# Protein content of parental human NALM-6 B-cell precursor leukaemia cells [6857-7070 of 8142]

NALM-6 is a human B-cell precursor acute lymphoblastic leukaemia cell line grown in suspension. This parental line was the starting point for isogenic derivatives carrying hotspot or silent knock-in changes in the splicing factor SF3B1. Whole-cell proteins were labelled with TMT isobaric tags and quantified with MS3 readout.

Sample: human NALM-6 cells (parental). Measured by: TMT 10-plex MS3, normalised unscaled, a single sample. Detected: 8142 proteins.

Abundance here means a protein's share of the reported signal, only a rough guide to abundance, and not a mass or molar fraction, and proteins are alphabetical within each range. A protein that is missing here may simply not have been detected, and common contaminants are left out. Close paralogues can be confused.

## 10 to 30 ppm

| gene | name |
| --- | --- |
| CT47A11 | cancer/testis antigen family 47, member A11 |
| SRSF8 | Serine/arginine-rich splicing factor 8 |

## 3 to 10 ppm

* ABHD5
* AC021097.2
* ACP2
* ACTL8
* AKT1S1
* APOBEC3D
* ARHGAP9
* ARHGEF11
* ARHGEF39
* ARSA
* ASB7
* AXIN1
* BCORL1
* BTBD2
* C12orf65
* C15orf41
* C1orf21
* C21orf2
* C2orf88
* C8orf76
* C8orf82
* CACNB3
* CASTOR2
* CCDC84
* CD72
* CD79A
* CDK17
* CDKN3
* CEP295
* CEPT1
* CHCHD1
* CHST10
* CISD3
* CLCN6
* CMC4
* CPQ
* CRAT
* CRYBG3
* CRYM
* DENND6A
* DGCR6L
* DHX32
* DIP2A
* DMTF1
* DNAJC25
* DNAJC30
* DNAL1
* DPCD
* DPH3
* DSTYK
* DTWD2
* DUSP6
* DYNC2LI1
* ECE1
* ELK3
* FAM161A
* FAM241A
* FBRSL1
* FBXL15
* FBXW7
* FUCA1
* FURIN
* GALC
* GCH1
* GCSAM
* GFAP
* GIMAP1
* GLCE
* GSTM3
* HABP4
* HDAC10
* HELQ
* HHEX
* HTD2
* IFT22
* IKZF5
* INTS6L
* ITFG1
* ITPKC
* KDM8
* KLHDC3
* KLHDC8B
* KLHL18
* KXD1
* LAT2
* LENG9
* LRRC1
* LZTS2
* MACC1
* MAN2B2
* MAP2K5
* MAP3K5
* MAPK6
* MAPT
* MCL1
* MED25
* MFSD5
* MICAL2
* MLLT6
* MMADHC
* MPLKIP
* MRPL23
* MSRA
* MT-ATP6
* MTBP
* MTRF1L
* MUS81
* NAT6
* NATD1
* NBDY
* NDUFAF5
* NFE2
* NME4
* NOTCH1
* NR2F2
* NUDT18
* ORAOV1
* PAGR1
* PCBD2
* PCMTD1
* PHYKPL
* PIM1
* PIR
* PLA2G12A
* PLEC
* PLEKHA8
* PLEKHG4
* POU2AF1
* PPFIBP2
* PPM1L
* PPP1R37
* PPP1R3D
* PPP2R5B
* PRR5
* PRTFDC1
* PUSL1
* PXMP2
* RASSF1
* RCOR2
* RELB
* RGS19
* RILPL2
* RPP21
* RRAS
* RTL10
* SAP30L
* SARAF
* SFN
* SFR1
* SH2B1
* SLC4A1
* SLC9B2
* SMDT1
* SMIM7
* SMURF2
* SNRNP35
* SNTA1
* SPIN2B
* ST3GAL2
* ST6GAL1
* ST7
* STARD5
* STX2
* SURF2
* SVIL
* TAB3
* TAF9B
* TEAD3
* TEPSIN
* TESC
* TFR2
* TGDS
* THAP9
* THEMIS2
* THUMPD2
* TIMM22
* TLNRD1
* TMEM120B
* TMEM131
* TMEM177
* TMEM199
* TMEM2
* TMEM206
* TMEM94
* TP53I11
* TRAF7
* TRIM44
* TRPT1
* TSC22D1
* TSPAN31
* TSPYL2
* TSTD2
* TTC30B
* UBC
* UMAD1
* VPS37C
* VWDE
* WHAMM
* WIPF2
* WIPI1
* WNK4
* WT1
* ZCCHC10
* ZCRB1
* ZFP36L2
* ZFYVE27
* ZKSCAN4
* ZNF280A
* ZNF85
* ZNF865
* ZNF92
* ZNHIT1